NIP1 – Eukaryotic translation initiation factor 3 subunit C in Chaetomium thermophilum

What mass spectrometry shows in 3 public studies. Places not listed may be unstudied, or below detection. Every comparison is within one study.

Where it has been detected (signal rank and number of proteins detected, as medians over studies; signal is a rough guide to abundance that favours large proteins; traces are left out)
- cultured cells: #410 of 5000 (1 study)
- mycelium: #1000 of 3700 (1 study)

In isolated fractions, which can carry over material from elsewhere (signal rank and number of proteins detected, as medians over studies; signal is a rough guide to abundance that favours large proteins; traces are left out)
- cultured cells, high-molecular-weight SEC fractions: #130 of 3000 (1 study)